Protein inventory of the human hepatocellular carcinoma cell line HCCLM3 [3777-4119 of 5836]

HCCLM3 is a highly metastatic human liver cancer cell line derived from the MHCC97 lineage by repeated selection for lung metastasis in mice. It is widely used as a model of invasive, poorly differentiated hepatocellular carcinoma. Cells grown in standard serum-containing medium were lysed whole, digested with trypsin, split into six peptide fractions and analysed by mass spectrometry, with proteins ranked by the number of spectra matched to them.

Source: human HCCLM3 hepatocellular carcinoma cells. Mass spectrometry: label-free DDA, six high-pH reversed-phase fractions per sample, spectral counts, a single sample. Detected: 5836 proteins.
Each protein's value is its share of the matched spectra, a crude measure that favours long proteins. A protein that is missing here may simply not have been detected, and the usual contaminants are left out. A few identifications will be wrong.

- PFDN2 Prefoldin subunit 2; 50 ppm
- PEX16 Peroxisomal membrane protein PEX16; 50 ppm
- LPCAT3 Lysophospholipid acyltransferase 5; 50 ppm
- MYDGF Myeloid-derived growth factor; 50 ppm
- SNX18 Sorting nexin-18; 50 ppm
- MYD88 Myeloid differentiation primary response protein MyD88; 50 ppm
- NOP10 H/ACA ribonucleoprotein complex subunit 3; 50 ppm
- QPCTL Glutaminyl-peptide cyclotransferase-like protein; 50 ppm
- ERI3 ERI1 exoribonuclease 3; 50 ppm
- SNRPC U1 small nuclear ribonucleoprotein C; 50 ppm
- UFC1 Ubiquitin-fold modifier-conjugating enzyme 1; 50 ppm
- TMEM205 Transmembrane protein 205; 50 ppm
- CCNB1 G2/mitotic-specific cyclin-B1; 50 ppm
- TRAM1 Translocating chain-associated membrane protein 1; 50 ppm
- PCLAF PCNA-associated factor; 50 ppm
- SFR1 Swi5-dependent recombination DNA repair protein 1 homolog; 50 ppm
- TMBIM1 Protein lifeguard 3; 50 ppm
- MRPS16 Small ribosomal subunit protein bS16m; 50 ppm
- NDUFB11 NADH dehydrogenase [ubiquinone] 1 beta subcomplex subunit 11, mitochondrial; 50 ppm
- TMEM97 Sigma intracellular receptor 2; 50 ppm
- DYNLT1 Dynein light chain Tctex-type 1; 50 ppm
- UGT1A8 UDP-glucuronosyltransferase 1A8; 50 ppm
- ARPC5L Actin-related protein 2/3 complex subunit 5-like protein; 50 ppm
- B3GAT3 Galactosylgalactosylxylosylprotein 3-beta-glucuronosyltransferase 3; 50 ppm
- ELF3 ETS-related transcription factor Elf-3; 50 ppm
- FAU Ubiquitin-like FUBI-ribosomal protein eS30 fusion protein; 50 ppm
- KYAT1 Kynurenine--oxoglutarate transaminase 1; 50 ppm
- NSRP1 Nuclear speckle splicing regulatory protein 1; 50 ppm
- SRSF5 Serine/arginine-rich splicing factor 5; 50 ppm
- FOXK2 Forkhead box protein K2; 50 ppm
- STX10 Syntaxin-10; 50 ppm
- RAB38 Ras-related protein Rab-38; 50 ppm
- STK25 Serine/threonine-protein kinase 25; 50 ppm
- SEC61G Protein transport protein Sec61 subunit gamma; 50 ppm
- IER3IP1 Immediate early response 3-interacting protein 1; 50 ppm
- NFATC2IP NFATC2-interacting protein; 50 ppm
- JPT1 Jupiter microtubule associated homolog 1; 50 ppm
- HINT3 Adenosine 5'-monophosphoramidase HINT3; 50 ppm
- OSGEPL1 tRNA N6-adenosine threonylcarbamoyltransferase, mitochondrial; 50 ppm
- MRPL9 Large ribosomal subunit protein bL9m; 50 ppm
- ARL8B ADP-ribosylation factor-like protein 8B; 50 ppm
- PRRC1 Protein PRRC1; 50 ppm
- GPRC5A Retinoic acid-induced protein 3; 50 ppm
- CD46 Membrane cofactor protein; 50 ppm
- CYTH1 Cytohesin-1; 50 ppm
- TNIP1 TNFAIP3-interacting protein 1; 50 ppm
- MDK Midkine; 50 ppm
- ACADS Short-chain specific acyl-CoA dehydrogenase, mitochondrial; 50 ppm
- NOL3 Nucleolar protein 3; 50 ppm
- TOR1B Torsin-1B; 50 ppm
- MED25 Mediator of RNA polymerase II transcription subunit 25; 50 ppm
- TIA1 Cytotoxic granule associated RNA binding protein TIA1; 50 ppm
- IAH1 Isoamyl acetate-hydrolyzing esterase 1 homolog; 50 ppm
- BABAM2 BRISC and BRCA1-A complex member 2; 50 ppm
- XYLB Xylulose kinase; 50 ppm
- PPP6R2 Serine/threonine-protein phosphatase 6 regulatory subunit 2; 50 ppm
- RTKN Rhotekin; 50 ppm
- NUDT9 ADP-ribose pyrophosphatase, mitochondrial; 50 ppm
- HEBP1 Heme-binding protein 1; 50 ppm
- DAXX Death domain-associated protein 6; 50 ppm
- TPCN1 Two pore channel protein 1; 50 ppm
- SHOC2 Leucine-rich repeat protein SHOC-2; 50 ppm
- MTTP Microsomal triglyceride transfer protein large subunit; 50 ppm
- FAM118B Protein FAM118B; 50 ppm
- MTM1 Myotubularin; 50 ppm
- TRADD Tumor necrosis factor receptor type 1-associated DEATH domain protein; 50 ppm
- MOSPD2 Motile sperm domain-containing protein 2; 50 ppm
- RAB43 Ras-related protein Rab-43; 50 ppm
- NUMBL Numb-like protein; 50 ppm
- TTK Dual specificity protein kinase TTK; 50 ppm
- TMA16 Translation machinery-associated protein 16; 50 ppm
- ATRIP ATR-interacting protein; 50 ppm
- NOP9 Nucleolar protein 9; 50 ppm
- COIL Coilin; 50 ppm
- PIK3R1 Phosphatidylinositol 3-kinase regulatory subunit alpha; 50 ppm
- ZBTB11 Zinc finger and BTB domain-containing protein 11; 50 ppm
- TOX4 TOX high mobility group box family member 4; 50 ppm
- CHEK1 Serine/threonine-protein kinase Chk1; 50 ppm
- TXNDC9 Thioredoxin domain-containing protein 9; 50 ppm
- RAB3D Ras-related protein Rab-3D; 50 ppm
- MRPL39 Large ribosomal subunit protein mL39; 50 ppm
- ALKBH4 Alpha-ketoglutarate-dependent dioxygenase alkB homolog 4; 50 ppm
- SYNGR2 Synaptogyrin-2; 50 ppm
- TCF25 Ribosome quality control complex subunit TCF25; 50 ppm
- INCENP Inner centromere protein; 50 ppm
- DDX31 ATP-dependent DNA helicase DDX31; 50 ppm
- REXO4 RNA exonuclease 4; 50 ppm
- SAMD9L Sterile alpha motif domain-containing protein 9-like; 50 ppm
- CAMSAP3 Calmodulin-regulated spectrin-associated protein 3; 50 ppm
- GGA3 ADP-ribosylation factor-binding protein GGA3; 50 ppm
- PPP1R11 E3 ubiquitin-protein ligase PPP1R11; 50 ppm
- SSH1 Protein phosphatase Slingshot homolog 1; 50 ppm
- UBASH3B Ubiquitin-associated and SH3 domain-containing protein B; 50 ppm
- CCNYL1 Cyclin-Y-like protein 1; 50 ppm
- PLCD3 1-phosphatidylinositol 4,5-bisphosphate phosphodiesterase delta-3; 50 ppm
- MEAK7 MTOR-associated protein MEAK7; 50 ppm
- LAMTOR1 Ragulator complex protein LAMTOR1; 50 ppm
- CIAPIN1 Anamorsin; 50 ppm
- WDR45B WD repeat domain phosphoinositide-interacting protein 3; 50 ppm
- NFATC2 Nuclear factor of activated T-cells, cytoplasmic 2; 50 ppm
- PPIL2 RING-type E3 ubiquitin-protein ligase PPIL2; 50 ppm
- CFAP298 Cilia- and flagella-associated protein 298; 50 ppm
- RABGGTB Geranylgeranyl transferase type-2 subunit beta; 50 ppm
- GGT1 Glutathione hydrolase 1 proenzyme; 50 ppm
- NSD2 Histone-lysine N-methyltransferase NSD2; 50 ppm
- LPXN Leupaxin; 50 ppm
- ARAP1 Arf-GAP with Rho-GAP domain, ANK repeat and PH domain-containing protein 1; 50 ppm
- MGRN1 E3 ubiquitin-protein ligase MGRN1; 50 ppm
- STX6 Syntaxin-6; 50 ppm
- BCKDK Branched-chain alpha-ketoacid dehydrogenase kinase; 50 ppm
- MICALL2 MICAL-like protein 2; 50 ppm
- PSIP1 PC4 and SFRS1-interacting protein; 50 ppm
- CHML Rab proteins geranylgeranyltransferase component A 2; 50 ppm
- BRD3 Bromodomain-containing protein 3; 50 ppm
- BRCA1 Breast cancer type 1 susceptibility protein; 50 ppm
- HELZ Probable helicase with zinc finger domain; 50 ppm
- MFAP1 Microfibrillar-associated protein 1; 50 ppm
- PDE3B cGMP-inhibited 3',5'-cyclic phosphodiesterase 3B; 50 ppm
- SYNE3 Nesprin-3; 50 ppm
- UBR3 E3 ubiquitin-protein ligase UBR3; 50 ppm
- CCDC91 Coiled-coil domain-containing protein 91; 50 ppm
- RBM4 RNA-binding protein 4; 50 ppm
- RTN4IP1 NAD(P)H oxidoreductase RTN4IP1, mitochondrial; 50 ppm
- WAC WW domain-containing adapter protein with coiled-coil; 50 ppm
- HPF1 Histone PARylation factor 1; 50 ppm
- TOM1L2 TOM1-like protein 2; 50 ppm
- PEX1 Peroxisomal ATPase PEX1; 50 ppm
- WASHC2A WASH complex subunit 2A; 50 ppm
- STRIP2 Striatin-interacting protein 2; 50 ppm
- RAB23 Ras-related protein Rab-23; 50 ppm
- CTTNBP2NL CTTNBP2 N-terminal-like protein; 50 ppm
- EXD2 Exonuclease 3'-5' domain-containing protein 2; 50 ppm
- EIF2AK4 eIF-2-alpha kinase GCN2; 50 ppm
- ABCB6 ATP-binding cassette sub-family B member 6; 50 ppm
- IMP4 U3 small nucleolar ribonucleoprotein protein IMP4; 50 ppm
- MRPL24 Large ribosomal subunit protein uL24m; 50 ppm
- GTF2H4 General transcription factor IIH subunit 4; 50 ppm
- PLEKHF1 Pleckstrin homology domain-containing family F member 1; 50 ppm
- GINS4 DNA replication complex GINS protein SLD5; 50 ppm
- STK38L Serine/threonine-protein kinase 38-like; 50 ppm
- ME3 NADP-dependent malic enzyme, mitochondrial; 50 ppm
- TENT4B Terminal nucleotidyltransferase 4B; 50 ppm
- TRAPPC13 Trafficking protein particle complex subunit 13; 50 ppm
- CPSF4 Cleavage and polyadenylation specificity factor subunit 4; 50 ppm
- FNTB Protein farnesyltransferase subunit beta; 50 ppm
- RPP38 Ribonuclease P protein subunit p38; 50 ppm
- MAPK7 Mitogen-activated protein kinase 7; 50 ppm
- GINS1 DNA replication complex GINS protein PSF1; 50 ppm
- POLD3 DNA polymerase delta subunit 3; 50 ppm
- EDRF1 Erythroid differentiation-related factor 1; 50 ppm
- CWC27 Spliceosome-associated protein CWC27 homolog; 50 ppm
- NBEAL1 Neurobeachin-like protein 1; 50 ppm
- USP48 Ubiquitin carboxyl-terminal hydrolase 48; 50 ppm
- RALGPS2 Ras-specific guanine nucleotide-releasing factor RalGPS2; 50 ppm
- PARP9 Protein mono-ADP-ribosyltransferase PARP9; 50 ppm
- RDH13 Retinol dehydrogenase 13; 50 ppm
- ILKAP Integrin-linked kinase-associated serine/threonine phosphatase 2C; 50 ppm
- SLC25A22 Mitochondrial glutamate carrier 1; 50 ppm
- SCPEP1 Retinoid-inducible serine carboxypeptidase; 50 ppm
- RHPN2 Rhophilin-2; 50 ppm
- RASAL2 Ras GTPase-activating protein nGAP; 50 ppm
- BIRC2 Baculoviral IAP repeat-containing protein 2; 50 ppm
- ETNK1 Ethanolamine kinase 1; 50 ppm
- TAP2 Antigen peptide transporter 2; 50 ppm
- POLG DNA polymerase subunit gamma-1; 50 ppm
- ITPR1 Inositol 1,4,5-trisphosphate-gated calcium channel ITPR1; 50 ppm
- ALDH3B1 Aldehyde dehydrogenase family 3 member B1; 50 ppm
- AKT1 RAC-alpha serine/threonine-protein kinase; 50 ppm
- DHX8 ATP-dependent RNA helicase DHX8; 50 ppm
- MED16 Mediator of RNA polymerase II transcription subunit 16; 50 ppm
- RFX5 DNA-binding protein RFX5; 50 ppm
- GLE1 mRNA export factor GLE1; 50 ppm
- C3orf38 Uncharacterized protein C3orf38; 50 ppm
- RABEPK Rab9 effector protein with kelch motifs; 50 ppm
- ZDHHC13 Palmitoyltransferase ZDHHC13; 50 ppm
- RHOF Rho-related GTP-binding protein RhoF; 50 ppm
- UBR7 Putative E3 ubiquitin-protein ligase UBR7; 50 ppm
- PLIN4 Perilipin-4; 50 ppm
- MSI2 RNA-binding protein Musashi homolog 2; 50 ppm
- ASPM Abnormal spindle-like microcephaly-associated protein; 50 ppm
- CHAF1A Chromatin assembly factor 1 subunit A; 50 ppm
- ACADSB Short/branched chain specific acyl-CoA dehydrogenase, mitochondrial; 50 ppm
- GSTT2B Glutathione S-transferase theta-2B; 50 ppm
- MBP Myelin basic protein; 50 ppm
- ARHGAP10 Rho GTPase-activating protein 10; 50 ppm
- GPAT4 Glycerol-3-phosphate acyltransferase 4; 50 ppm
- HDAC3 Histone deacetylase 3; 50 ppm
- USP25 Ubiquitin carboxyl-terminal hydrolase 25; 50 ppm
- HECW2 E3 ubiquitin-protein ligase HECW2; 50 ppm
- SH3BP4 SH3 domain-binding protein 4; 50 ppm
- CHMP4C Charged multivesicular body protein 4c; 50 ppm
- PYROXD1 Pyridine nucleotide-disulfide oxidoreductase domain-containing protein 1; 50 ppm
- C1orf43 Protein C1orf43; 50 ppm
- SHKBP1 SH3KBP1-binding protein 1; 50 ppm
- ATP13A3 Polyamine-transporting ATPase 13A3; 50 ppm
- CIAO3 Cytosolic iron-sulfur assembly component 3; 50 ppm
- PUS7L Pseudouridylate synthase PUS7L; 50 ppm
- VWA8 von Willebrand factor A domain-containing protein 8; 50 ppm
- DVL2 Segment polarity protein dishevelled homolog DVL-2; 50 ppm
- DDI2 Protein DDI1 homolog 2; 50 ppm
- ATG9A Autophagy-related protein 9A; 50 ppm
- TMEM131 Transmembrane protein 131; 50 ppm
- CHD3 Chromodomain-helicase-DNA-binding protein 3; 50 ppm
- PAAF1 Proteasomal ATPase-associated factor 1; 50 ppm
- GINS3 DNA replication complex GINS protein PSF3; 50 ppm
- ATP9A Probable phospholipid-transporting ATPase IIA; 50 ppm
- MLYCD Malonyl-CoA decarboxylase, mitochondrial; 50 ppm
- HAUS5 HAUS augmin-like complex subunit 5; 50 ppm
- MYCBP2 E3 ubiquitin-protein ligase MYCBP2; 50 ppm
- BUB1 Mitotic checkpoint serine/threonine-protein kinase BUB1; 50 ppm
- ACAD8 Isobutyryl-CoA dehydrogenase, mitochondrial; 50 ppm
- LCMT1 Leucine carboxyl methyltransferase 1; 50 ppm
- PIK3CA Phosphatidylinositol 4,5-bisphosphate 3-kinase catalytic subunit alpha isoform; 50 ppm
- MARCHF5 E3 ubiquitin-protein ligase MARCHF5; 50 ppm
- RPS6KA4 Ribosomal protein S6 kinase alpha-4; 50 ppm
- IQGAP2 Ras GTPase-activating-like protein IQGAP2; 50 ppm
- RBM6 RNA-binding protein 6; 50 ppm
- SYNE1 Nesprin-1; 50 ppm
- CTH Cystathionine gamma-lyase; 50 ppm
- TOLLIP Toll-interacting protein; 50 ppm
- RNF114 E3 ubiquitin-protein ligase RNF114; 50 ppm
- UTP3 Something about silencing protein 10; 50 ppm
- MRPL47 Large ribosomal subunit protein uL29m; 50 ppm
- AHR Aryl hydrocarbon receptor; 50 ppm
- INTS6 Integrator complex subunit 6; 43 ppm
- UBE2E1 Ubiquitin-conjugating enzyme E2 E1; 43 ppm
- MRPL38 Large ribosomal subunit protein mL38; 43 ppm
- WIZ Protein Wiz; 43 ppm
- LYPLA2 Acyl-protein thioesterase 2; 43 ppm
- ZNF330 Zinc finger protein 330; 43 ppm
- PDCL3 Phosducin-like protein 3; 43 ppm
- MRPL35 Large ribosomal subunit protein bL35m; 43 ppm
- PRKRIP1 PRKR-interacting protein 1; 43 ppm
- MRPS26 Small ribosomal subunit protein mS26; 43 ppm
- ACOT8 Acyl-coenzyme A thioesterase 8; 43 ppm
- HDAC7 Histone deacetylase 7; 43 ppm
- PHLDA1 Pleckstrin homology-like domain family A member 1; 43 ppm
- DNAJC9 DnaJ homolog subfamily C member 9; 43 ppm
- FLVCR1 Choline/ethanolamine transporter FLVCR1; 43 ppm
- FBXO3 F-box only protein 3; 43 ppm
- GPX8 Probable glutathione peroxidase 8; 43 ppm
- MEAF6 Chromatin modification-related protein MEAF6; 43 ppm
- L2HGDH L-2-hydroxyglutarate dehydrogenase, mitochondrial; 43 ppm
- KIFAP3 Kinesin-associated protein 3; 43 ppm
- SNF8 Vacuolar-sorting protein SNF8; 43 ppm
- CCDC43 Coiled-coil domain-containing protein 43; 43 ppm
- RBCK1 RanBP-type and C3HC4-type zinc finger-containing protein 1; 43 ppm
- STK17A Serine/threonine-protein kinase 17A; 43 ppm
- MRPL11 Large ribosomal subunit protein uL11m; 43 ppm
- DENND5B DENN domain-containing protein 5B; 43 ppm
- ENSA Alpha-endosulfine; 43 ppm
- CDS2 Phosphatidate cytidylyltransferase 2; 43 ppm
- LIPA Lysosomal acid lipase/cholesteryl ester hydrolase; 43 ppm
- MRPS15 Small ribosomal subunit protein uS15m; 43 ppm
- SERINC3 Serine incorporator 3; 43 ppm
- MRPL2 Large ribosomal subunit protein uL2m; 43 ppm
- ARL6IP4 ADP-ribosylation factor-like protein 6-interacting protein 4; 43 ppm
- SLC25A25 Mitochondrial adenyl nucleotide antiporter SLC25A25; 43 ppm
- RETREG3 Reticulophagy regulator 3; 43 ppm
- EIF1AD Probable RNA-binding protein EIF1AD; 43 ppm
- DDB2 DNA damage-binding protein 2; 43 ppm
- FAM162A Protein FAM162A; 43 ppm
- SLC9A7 Sodium/hydrogen exchanger 7; 43 ppm
- DYNLRB1 Dynein light chain roadblock-type 1; 43 ppm
- CHMP5 Charged multivesicular body protein 5; 43 ppm
- MRPS28 Small ribosomal subunit protein bS1m; 43 ppm
- PPIL1 Peptidyl-prolyl cis-trans isomerase-like 1; 43 ppm
- WASF2 Actin-binding protein WASF2; 43 ppm
- CUTA Protein CutA; 43 ppm
- SCAMP2 Secretory carrier-associated membrane protein 2; 43 ppm
- PPP1R21 Protein phosphatase 1 regulatory subunit 21; 43 ppm
- GOLPH3 Golgi phosphoprotein 3; 43 ppm
- NAPRT Nicotinate phosphoribosyltransferase; 43 ppm
- CRELD2 Protein disulfide isomerase CRELD2; 43 ppm
- TBCC Tubulin-specific chaperone C; 43 ppm
- XPC DNA repair protein complementing XP-C cells; 43 ppm
- TYW1 S-adenosyl-L-methionine-dependent tRNA 4-demethylwyosine synthase TYW1; 43 ppm
- DPP7 Dipeptidyl peptidase 2; 43 ppm
- ZC3H7A Zinc finger CCCH domain-containing protein 7A; 43 ppm
- RALBP1 RalA-binding protein 1; 43 ppm
- PLCG2 1-phosphatidylinositol 4,5-bisphosphate phosphodiesterase gamma-2; 43 ppm
- GTPBP6 Putative GTP-binding protein 6; 43 ppm
- MMP14 Matrix metalloproteinase-14; 43 ppm
- VPS41 Vacuolar protein sorting-associated protein 41 homolog; 43 ppm
- GALNS N-acetylgalactosamine-6-sulfatase; 43 ppm
- FDXR NADPH:adrenodoxin oxidoreductase, mitochondrial; 43 ppm
- POLR3D DNA-directed RNA polymerase III subunit RPC4; 43 ppm
- ADA Adenosine deaminase; 43 ppm
- RAP1A Ras-related protein Rap-1A; 43 ppm
- MRPL22 Large ribosomal subunit protein uL22m; 43 ppm
- USP32 Ubiquitin carboxyl-terminal hydrolase 32; 43 ppm
- CDK5RAP1 Mitochondrial tRNA methylthiotransferase CDK5RAP1; 43 ppm
- PRC1 Protein regulator of cytokinesis 1; 43 ppm
- HNMT Histamine N-methyltransferase; 43 ppm
- LIG4 DNA ligase 4; 43 ppm
- THBS1 Thrombospondin-1; 43 ppm
- TGFB1 Transforming growth factor beta-1 proprotein; 43 ppm
- RIGI Antiviral innate immune response receptor RIG-I; 43 ppm
- ADCY9 Adenylate cyclase type 9; 43 ppm
- MTCL1 Microtubule cross-linking factor 1; 43 ppm
- SHFL Shiftless antiviral inhibitor of ribosomal frameshifting protein; 43 ppm
- ABTB2 Ankyrin repeat and BTB/POZ domain-containing protein 2; 43 ppm
- PDK1 [Pyruvate dehydrogenase (acetyl-transferring)] kinase isozyme 1, mitochondrial; 43 ppm
- STAG1 Cohesin subunit SA-1; 43 ppm
- NAA16 N-alpha-acetyltransferase 16, NatA auxiliary subunit; 43 ppm
- CIAO2B Cytosolic iron-sulfur assembly component 2B; 43 ppm
- RRP7A Ribosomal RNA-processing protein 7 homolog A; 43 ppm
- STAT2 Signal transducer and activator of transcription 2; 43 ppm
- TFCP2 Alpha-globin transcription factor CP2; 43 ppm
- CHAF1B Chromatin assembly factor 1 subunit B; 43 ppm
- NCOA2 Nuclear receptor coactivator 2; 43 ppm
- ITSN1 Intersectin-1; 43 ppm
- UQCC1 Ubiquinol-cytochrome c reductase complex assembly factor 1; 43 ppm
- IFT27 Intraflagellar transport protein 27 homolog; 43 ppm
- STMN1 Stathmin; 43 ppm
- CIC Protein capicua homolog; 43 ppm
- SPEN Msx2-interacting protein; 43 ppm
- MTR Methionine synthase; 43 ppm
- NSD3 Histone-lysine N-methyltransferase NSD3; 43 ppm
- AKAP11 A-kinase anchor protein 11; 43 ppm
- AGFG2 Arf-GAP domain and FG repeat-containing protein 2; 43 ppm
- POLE3 DNA polymerase epsilon subunit 3; 43 ppm
- TPRKB EKC/KEOPS complex subunit TPRKB; 43 ppm
- CASP10 Caspase-10; 43 ppm
- FNDC3A Fibronectin type-III domain-containing protein 3A; 43 ppm
- HMG20A High mobility group protein 20A; 43 ppm
- BORCS6 BLOC-1-related complex subunit 6; 43 ppm
- NOS1AP Carboxyl-terminal PDZ ligand of neuronal nitric oxide synthase protein; 43 ppm
- LUC7L Putative RNA-binding protein Luc7-like 1; 43 ppm
- WWP1 NEDD4-like E3 ubiquitin-protein ligase WWP1; 43 ppm
- FRK Tyrosine-protein kinase FRK; 43 ppm
- NVL Nuclear valosin-containing protein-like; 43 ppm
- KNSTRN Small kinetochore-associated protein; 43 ppm
- SLC12A9 Solute carrier family 12 member 9; 43 ppm
- RFX1 MHC class II regulatory factor RFX1; 43 ppm
- ISG20L2 Interferon-stimulated 20 kDa exonuclease-like 2; 43 ppm
- RIN1 Ras and Rab interactor 1; 43 ppm
- IL13RA2 Interleukin-13 receptor subunit alpha-2; 43 ppm
- PHLDB2 Pleckstrin homology-like domain family B member 2; 43 ppm
- GPSM1 G-protein-signaling modulator 1; 43 ppm
- PREX1 Phosphatidylinositol 3,4,5-trisphosphate-dependent Rac exchanger 1 protein; 43 ppm
- DMXL2 DmX-like protein 2; 43 ppm
- STARD3 StAR-related lipid transfer protein 3; 43 ppm